Phosphosite changes in mouse cultured hippocampal neurons after five minutes of KCl depolarisation [1-94 of 1896]

Hippocampal neurons from embryonic mice were grown for three weeks in culture, until they were mature and synaptically connected. They were then exposed for five minutes to 56 mM potassium chloride or kept in 5.6 mM as a mock control. High extracellular potassium depolarises the plasma membrane, opens voltage-gated calcium channels and triggers synaptic vesicle release, a common way to mimic intense neuronal activity. Phosphopeptides were enriched from the digested lysates and compared between the two conditions.

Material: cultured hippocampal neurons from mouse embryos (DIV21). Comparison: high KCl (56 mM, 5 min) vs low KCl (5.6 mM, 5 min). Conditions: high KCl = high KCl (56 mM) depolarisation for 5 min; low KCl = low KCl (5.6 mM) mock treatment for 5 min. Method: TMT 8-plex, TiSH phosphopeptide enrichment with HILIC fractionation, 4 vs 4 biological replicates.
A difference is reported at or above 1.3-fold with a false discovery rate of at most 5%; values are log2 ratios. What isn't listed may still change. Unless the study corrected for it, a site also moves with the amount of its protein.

Of 18718 phosphorylation sites compared, 753 were higher and 1143 lower in “high KCl” than in “low KCl”.

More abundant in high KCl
{"gene name": "Cacng8", "site": "S280", "protein id": "Q8VHW2", "protein name": "Voltage-dependent calcium channel gamma-8 subunit", "log2 fold change": "+2.0", "replicates agreeing": "4/4", "q": 0.0009}
{"gene name": "Synpr", "site": "S221", "protein id": "Q8BGN8", "protein name": "Synaptoporin", "log2 fold change": "+2.0", "replicates agreeing": "4/4", "q": 0.0005}
{"gene name": "Hnrnpa0", "site": "S88", "protein id": "Q9CX86", "protein name": "Heterogeneous nuclear ribonucleoprotein A0", "log2 fold change": "+1.9", "replicates agreeing": "4/4", "q": 0.001}
{"gene name": "Tmsb4x", "site": "T29", "protein id": "P20065", "protein name": "Thymosin beta-4", "log2 fold change": "+1.9", "replicates agreeing": "4/4", "q": 0.003}
{"gene name": "Mlf2", "site": "T171", "protein id": "Q99KX1", "protein name": "Myeloid leukemia factor 2", "log2 fold change": "+1.9", "replicates agreeing": "4/4", "q": 0.002}
{"gene name": "Hnrnpa2b1", "site": "S102", "protein id": "O88569", "protein name": "Heterogeneous nuclear ribonucleoproteins A2/B1", "log2 fold change": "+1.9", "replicates agreeing": "4/4", "q": 0.0005}
{"gene name": "Morf4l1", "site": "S138", "protein id": "P60762", "protein name": "Mortality factor 4-like protein 1", "log2 fold change": "+1.8", "replicates agreeing": "4/4", "q": 0.002}
{"gene name": "Ppp1r9a", "site": "S1134", "protein id": "H3BJD6", "protein name": "Neurabin-1", "log2 fold change": "+1.8", "replicates agreeing": "4/4", "q": 0.001}
{"gene name": "Camsap1", "site": "S638", "protein id": "A2AHC3", "protein name": "Calmodulin-regulated spectrin-associated protein 1", "log2 fold change": "+1.8", "replicates agreeing": "4/4", "q": 0.004}
{"gene name": "Sugp2", "site": "S1017", "protein id": "Q8CH09", "protein name": "SURP and G-patch domain-containing protein 2", "log2 fold change": "+1.8", "replicates agreeing": "4/4", "q": 0.002}
{"gene name": "Crip2", "site": "S19", "protein id": "Q9DCT8", "protein name": "Cysteine-rich protein 2", "log2 fold change": "+1.8", "replicates agreeing": "4/4", "q": 0.01}
{"gene name": "Sars", "site": "S515", "protein id": "Q8C483", "protein name": "Serine--tRNA ligase, cytoplasmic", "log2 fold change": "+1.7", "replicates agreeing": "4/4", "q": 0.001}
{"gene name": "Stxbp5", "site": "S1059", "protein id": "Q8K400", "protein name": "Syntaxin-binding protein 5", "log2 fold change": "+1.7", "replicates agreeing": "4/4", "q": 0.0008}
{"gene name": "Sugp2", "site": "S701", "protein id": "Q8CH09", "protein name": "SURP and G-patch domain-containing protein 2", "log2 fold change": "+1.7", "replicates agreeing": "4/4", "q": 0.007}
{"gene name": "Kazn", "site": "S715", "protein id": "Q69ZS8", "protein name": "Kazrin", "log2 fold change": "+1.7", "replicates agreeing": "4/4", "q": 0.0005}
{"gene name": "Prkd1", "site": "S748", "protein id": "Q62101", "protein name": "Serine/threonine-protein kinase D1", "log2 fold change": "+1.6", "replicates agreeing": "4/4", "q": 0.03}
{"gene name": "Arfgap3", "site": "S231", "protein id": "Q9D8S3", "protein name": "ADP-ribosylation factor GTPase-activating protein 3", "log2 fold change": "+1.6", "replicates agreeing": "4/4", "q": 0.0009}
{"gene name": "Khsrp", "site": "T196", "protein id": "Q3U0V1", "protein name": "Far upstream element-binding protein 2", "log2 fold change": "+1.6", "replicates agreeing": "4/4", "q": 0.002}
{"gene name": "Khsrp", "site": "S194", "protein id": "Q3U0V1", "protein name": "Far upstream element-binding protein 2", "log2 fold change": "+1.6", "replicates agreeing": "4/4", "q": 0.001}
{"gene name": "Hmg20a", "site": "T200", "protein id": "Q9DC33", "protein name": "High mobility group protein 20A", "log2 fold change": "+1.6", "replicates agreeing": "4/4", "q": 0.001}
{"gene name": "Ncl", "site": "S577", "protein id": "P09405", "protein name": "Nucleolin", "log2 fold change": "+1.6", "replicates agreeing": "4/4", "q": 0.009}
{"gene name": "Stip1", "site": "S164", "protein id": "Q60864", "protein name": "Stress-induced-phosphoprotein 1", "log2 fold change": "+1.6", "replicates agreeing": "4/4", "q": 0.001}
{"gene name": "Eif4b", "site": "S219", "protein id": "Q8BGD9", "protein name": "Eukaryotic translation initiation factor 4B", "log2 fold change": "+1.6", "replicates agreeing": "4/4", "q": 0.001}
{"gene name": "Btf3", "site": "T80", "protein id": "Q64152", "protein name": "Transcription factor BTF3", "log2 fold change": "+1.6", "replicates agreeing": "4/4", "q": 0.001}
{"gene name": "Arpp21", "site": "S242", "protein id": "Q9DCB4", "protein name": "cAMP-regulated phosphoprotein 21", "log2 fold change": "+1.6", "replicates agreeing": "4/4", "q": 0.0008}
{"gene name": "Tomm70", "site": "S78", "protein id": "Q9CZW5", "protein name": "Mitochondrial import receptor subunit TOM70", "log2 fold change": "+1.5", "replicates agreeing": "4/4", "q": 0.01}
{"gene name": "Cend1", "site": "T44", "protein id": "Q9JKC6", "protein name": "Cell cycle exit and neuronal differentiation protein 1", "log2 fold change": "+1.5", "replicates agreeing": "4/4", "q": 0.003}
{"gene name": "Eif3a", "site": "T574", "protein id": "P23116", "protein name": "Eukaryotic translation initiation factor 3 subunit A", "log2 fold change": "+1.5", "replicates agreeing": "4/4", "q": 0.003}
{"gene name": "Bscl2", "site": "S280", "protein id": "Q9Z2E9", "protein name": "Seipin", "log2 fold change": "+1.5", "replicates agreeing": "4/4", "q": 0.002}
{"gene name": "Atg3", "site": "S133", "protein id": "Q9CPX6", "protein name": "Ubiquitin-like-conjugating enzyme ATG3", "log2 fold change": "+1.5", "replicates agreeing": "4/4", "q": 0.0005}
{"gene name": "Slc7a11", "site": "S11", "protein id": "Q9WTR6", "protein name": "Cystine/glutamate transporter", "log2 fold change": "+1.5", "replicates agreeing": "4/4", "q": 0.02}
{"gene name": "Taf15", "site": "S287", "protein id": "Q8BQ46", "protein name": "TAF15 RNA polymerase II, TATA box binding protein (TBP)-associated factor", "log2 fold change": "+1.5", "replicates agreeing": "4/4", "q": 0.006}
{"gene name": "Htatsf1", "site": "S242", "protein id": "Q8BGC0", "protein name": "17S U2 SnRNP complex component HTATSF1", "log2 fold change": "+1.5", "replicates agreeing": "4/4", "q": 0.005}
{"gene name": "Fus", "site": "S505", "protein id": "P56959", "protein name": "RNA-binding protein FUS", "log2 fold change": "+1.5", "replicates agreeing": "4/4", "q": 0.002}
{"gene name": "Rbm27", "site": "S928", "protein id": "Q5SFM8", "protein name": "RNA-binding protein 27", "log2 fold change": "+1.5", "replicates agreeing": "4/4", "q": 0.008}
{"gene name": "Camk2b", "site": "S358", "protein id": "P28652", "protein name": "Calcium/calmodulin-dependent protein kinase type II subunit beta", "log2 fold change": "+1.5", "replicates agreeing": "4/4", "q": 0.001}
{"gene name": "Rabl6", "site": "S638", "protein id": "Q5U3K5", "protein name": "Rab-like protein 6", "log2 fold change": "+1.5", "replicates agreeing": "4/4", "q": 0.005}
{"gene name": "Prkcg", "site": "Y286", "protein id": "P63318", "protein name": "Protein kinase C gamma type", "log2 fold change": "+1.5", "replicates agreeing": "4/4", "q": 0.002}
{"gene name": "Tmem38a", "site": "S289", "protein id": "Q3TMP8", "protein name": "Trimeric intracellular cation channel type A", "log2 fold change": "+1.5", "replicates agreeing": "4/4", "q": 0.01}
{"gene name": "Mapre2", "site": "S231", "protein id": "Q8R001", "protein name": "Microtubule-associated protein RP/EB family member 2", "log2 fold change": "+1.5", "replicates agreeing": "4/4", "q": 0.008}
{"gene name": "Tppp", "site": "S151", "protein id": "Q7TQD2", "protein name": "Tubulin polymerization-promoting protein", "log2 fold change": "+1.5", "replicates agreeing": "4/4", "q": 0.002}
{"gene name": "Map7d1", "site": "S552", "protein id": "A2AJI0", "protein name": "MAP7 domain-containing protein 1", "log2 fold change": "+1.5", "replicates agreeing": "4/4", "q": 0.002}
{"gene name": "Hnrnpa2b1", "site": "S189", "protein id": "O88569", "protein name": "Heterogeneous nuclear ribonucleoproteins A2/B1", "log2 fold change": "+1.5", "replicates agreeing": "4/4", "q": 0.008}
{"gene name": "Clip2", "site": "S53", "protein id": "Q9Z0H8", "protein name": "CAP-Gly domain-containing linker protein 2", "log2 fold change": "+1.5", "replicates agreeing": "4/4", "q": 0.0008}
{"gene name": "Ddx46", "site": "S767", "protein id": "F8WHR6", "protein name": "Probable ATP-dependent RNA helicase DDX46", "log2 fold change": "+1.5", "replicates agreeing": "4/4", "q": 0.0008}
{"gene name": "Stxbp1", "site": "S328", "protein id": "O08599", "protein name": "Syntaxin-binding protein 1", "log2 fold change": "+1.5", "replicates agreeing": "4/4", "q": 0.001}
{"gene name": "Cep170", "site": "S922", "protein id": "Q6A065", "protein name": "Centrosomal protein of 170 kDa", "log2 fold change": "+1.5", "replicates agreeing": "4/4", "q": 0.003}

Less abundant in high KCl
{"symbol": "Gprin3", "residue": "S572", "accession": "Q8BWS5", "name": "G protein-regulated inducer of neurite outgrowth 3", "log2 fold change": -3.0, "replicates agreeing": "4/4", "q": 0.0005}
{"symbol": "Eps8", "residue": "T515", "accession": "Q08509", "name": "Epidermal growth factor receptor kinase substrate 8", "log2 fold change": -2.7, "replicates agreeing": "4/4", "q": 0.003}
{"symbol": "Map2", "residue": "T1657", "accession": "P20357", "name": "Microtubule-associated protein 2", "log2 fold change": -2.6, "replicates agreeing": "4/4", "q": 0.0001}
{"symbol": "Nacad", "residue": "S1039", "accession": "Q5SWP3", "name": "NAC-alpha domain-containing protein 1", "log2 fold change": -2.5, "replicates agreeing": "4/4", "q": 0.0004}
{"symbol": "Grin2b", "residue": "S1095", "accession": "Q01097", "name": "Glutamate receptor ionotropic, NMDA 2B", "log2 fold change": -2.3, "replicates agreeing": "4/4", "q": 0.005}
{"symbol": "Gprin3", "residue": "T646", "accession": "Q8BWS5", "name": "G protein-regulated inducer of neurite outgrowth 3", "log2 fold change": -2.2, "replicates agreeing": "4/4", "q": 0.0003}
{"symbol": "Sptbn2", "residue": "S2192", "accession": "Q68FG2", "name": "Spectrin beta chain", "log2 fold change": -2.2, "replicates agreeing": "4/4", "q": 0.0009}
{"symbol": "Map2", "residue": "S883", "accession": "P20357", "name": "Microtubule-associated protein 2", "log2 fold change": -2.1, "replicates agreeing": "4/4", "q": 0.0009}
{"symbol": "Map2", "residue": "S1654", "accession": "P20357", "name": "Microtubule-associated protein 2", "log2 fold change": -2.1, "replicates agreeing": "4/4", "q": 0.0004}
{"symbol": "Ildr2", "residue": "S558", "accession": "B5TVM2", "name": "Immunoglobulin-like domain-containing receptor 2", "log2 fold change": -2.1, "replicates agreeing": "4/4", "q": 0.003}
{"symbol": "Smap2", "residue": "S219", "accession": "Q7TN29", "name": "Stromal membrane-associated protein 2", "log2 fold change": -2.0, "replicates agreeing": "4/4", "q": 0.0004}
{"symbol": "Slc12a5", "residue": "T929", "accession": "Q91V14", "name": "Solute carrier family 12 member 5", "log2 fold change": -2.0, "replicates agreeing": "4/4", "q": 0.0002}
{"symbol": "Iqsec3", "residue": "S1019", "accession": "Q3TES0", "name": "IQ motif and SEC7 domain-containing protein 3", "log2 fold change": -2.0, "replicates agreeing": "4/4", "q": 0.0002}
{"symbol": "Grin2b", "residue": "T1183", "accession": "Q01097", "name": "Glutamate receptor ionotropic, NMDA 2B", "log2 fold change": -2.0, "replicates agreeing": "4/4", "q": 0.0007}
{"symbol": "Rasal2", "residue": "S880", "accession": "D3YUS5", "name": "RAS protein activator like 2", "log2 fold change": -2.0, "replicates agreeing": "4/4", "q": 0.005}
{"symbol": "Map2", "residue": "S1635", "accession": "P20357", "name": "Microtubule-associated protein 2", "log2 fold change": -2.0, "replicates agreeing": "4/4", "q": 0.0006}
{"symbol": "Slc12a5", "residue": "S49", "accession": "Q91V14", "name": "Solute carrier family 12 member 5", "log2 fold change": -2.0, "replicates agreeing": "4/4", "q": 0.0005}
{"symbol": "Map2", "residue": "S313", "accession": "P20357", "name": "Microtubule-associated protein 2", "log2 fold change": -2.0, "replicates agreeing": "4/4", "q": 0.0009}
{"symbol": "Gabra1", "residue": "T375", "accession": "P62812", "name": "Gamma-aminobutyric acid receptor subunit alpha-1", "log2 fold change": -2.0, "replicates agreeing": "4/4", "q": 0.0004}
{"symbol": "Begain", "residue": "S510", "accession": "Q68EF6", "name": "Brain-enriched guanylate kinase-associated protein", "log2 fold change": -2.0, "replicates agreeing": "4/4", "q": 0.0001}
{"symbol": "Tbc1d10b", "residue": "S142", "accession": "Q8BHL3", "name": "TBC1 domain family member 10B", "log2 fold change": -1.9, "replicates agreeing": "4/4", "q": 0.0003}
{"symbol": "Atg2b", "residue": "S1773", "accession": "Q80XK6", "name": "Autophagy-related protein 2 homolog B", "log2 fold change": -1.9, "replicates agreeing": "4/4", "q": 0.0005}
{"symbol": "Map2", "residue": "T288", "accession": "P20357", "name": "Microtubule-associated protein 2", "log2 fold change": -1.9, "replicates agreeing": "4/4", "q": 0.0006}
{"symbol": "Slc12a5", "residue": "T1029", "accession": "Q91V14", "name": "Solute carrier family 12 member 5", "log2 fold change": -1.9, "replicates agreeing": "4/4", "q": 0.002}
{"symbol": "Arhgap32", "residue": "S830", "accession": "Q811P8", "name": "Rho GTPase-activating protein 32", "log2 fold change": -1.9, "replicates agreeing": "4/4", "q": 0.001}
{"symbol": "Map2", "residue": "S283", "accession": "P20357", "name": "Microtubule-associated protein 2", "log2 fold change": -1.9, "replicates agreeing": "4/4", "q": 0.0004}
{"symbol": "Brsk1", "residue": "S758", "accession": "Q5RJI5", "name": "Serine/threonine-protein kinase BRSK1", "log2 fold change": -1.9, "replicates agreeing": "4/4", "q": 0.0003}
{"symbol": "Tsc22d4", "residue": "S165", "accession": "Q9EQN3", "name": "TSC22 domain family protein 4", "log2 fold change": -1.9, "replicates agreeing": "4/4", "q": 0.01}
{"symbol": "Pacs1", "residue": "S493", "accession": "Q8K212", "name": "Phosphofurin acidic cluster sorting protein 1", "log2 fold change": -1.9, "replicates agreeing": "4/4", "q": 0.0004}
{"symbol": "Aak1", "residue": "T672", "accession": "Q3UHJ0", "name": "AP2-associated protein kinase 1", "log2 fold change": -1.9, "replicates agreeing": "4/4", "q": 0.0005}
{"symbol": "Map2", "residue": "S238", "accession": "P20357", "name": "Microtubule-associated protein 2", "log2 fold change": -1.9, "replicates agreeing": "4/4", "q": 0.008}
{"symbol": "Rab11fip5", "residue": "S188", "accession": "Q8R361", "name": "Rab11 family-interacting protein 5", "log2 fold change": -1.9, "replicates agreeing": "4/4", "q": 0.004}
{"symbol": "Gphn", "residue": "T286", "accession": "Q8BUV3", "name": "Gephyrin", "log2 fold change": -1.8, "replicates agreeing": "4/4", "q": 0.001}
{"symbol": "Agap2", "residue": "S168", "accession": "Q3UHD9", "name": "Arf-GAP with GTPase, ANK repeat and PH domain-containing protein 2", "log2 fold change": -1.8, "replicates agreeing": "4/4", "q": 0.004}
{"symbol": "Mapkbp1", "residue": "S19", "accession": "Q6NS57", "name": "Mitogen-activated protein kinase-binding protein 1", "log2 fold change": -1.8, "replicates agreeing": "4/4", "q": 0.001}
{"symbol": "Nhsl2", "residue": "S341", "accession": "B1AXH1", "name": "NHS-like protein 2", "log2 fold change": -1.8, "replicates agreeing": "4/4", "q": 0.001}
{"symbol": "Gprin1", "residue": "S771", "accession": "Q3UNH4", "name": "G protein-regulated inducer of neurite outgrowth 1", "log2 fold change": -1.8, "replicates agreeing": "4/4", "q": 0.001}
{"symbol": "Inpp5f", "residue": "S1069", "accession": "Q8CDA1", "name": "Phosphatidylinositide phosphatase SAC2", "log2 fold change": -1.8, "replicates agreeing": "4/4", "q": 0.0005}
{"symbol": "Adgrb1", "residue": "T1523", "accession": "Q3UHD1", "name": "Adhesion G protein-coupled receptor B1", "log2 fold change": -1.8, "replicates agreeing": "4/4", "q": 0.0005}
{"symbol": "Map2", "residue": "T1650", "accession": "P20357", "name": "Microtubule-associated protein 2", "log2 fold change": -1.8, "replicates agreeing": "4/4", "q": 0.0002}
{"symbol": "Epb4.1l1", "residue": "S1457", "accession": "E9PV14", "name": "Band 4.1-like protein 1", "log2 fold change": -1.8, "replicates agreeing": "4/4", "q": 0.0004}
{"symbol": "Aak1", "residue": "T389", "accession": "Q3UHJ0", "name": "AP2-associated protein kinase 1", "log2 fold change": -1.7, "replicates agreeing": "4/4", "q": 0.0005}
{"symbol": "Gprin3", "residue": "S531", "accession": "Q8BWS5", "name": "G protein-regulated inducer of neurite outgrowth 3", "log2 fold change": -1.7, "replicates agreeing": "4/4", "q": 0.001}
{"symbol": "Map7d2", "residue": "S255", "accession": "A2AG50", "name": "MAP7 domain-containing protein 2", "log2 fold change": -1.7, "replicates agreeing": "4/4", "q": 0.003}
{"symbol": "Syngap1", "residue": "S738", "accession": "F6SEU4", "name": "Ras/Rap GTPase-activating protein SynGAP", "log2 fold change": -1.7, "replicates agreeing": "4/4", "q": 0.007}
{"symbol": "Pikfyve", "residue": "S299", "accession": "Q9Z1T6", "name": "1-phosphatidylinositol 3-phosphate 5-kinase", "log2 fold change": -1.7, "replicates agreeing": "4/4", "q": 0.001}
{"symbol": "Mark1", "residue": "S475", "accession": "Q8VHJ5", "name": "Serine/threonine-protein kinase MARK1", "log2 fold change": -1.7, "replicates agreeing": "4/4", "q": 0.002}

Many of the strongest decreases are on neuronal signalling and cytoskeletal proteins, including several MAP2 sites, the chloride transporter KCC2 (Slc12a5), the NMDA receptor subunit GluN2B and the GABA-A receptor alpha-1 subunit. This fits the activation of calcium-dependent phosphatases such as calcineurin that is expected during depolarisation. Increases fall more often on RNA-binding and translation proteins, such as hnRNP A2/B1, hnRNP A0, KSRP, nucleolin, eIF4B and eIF3a.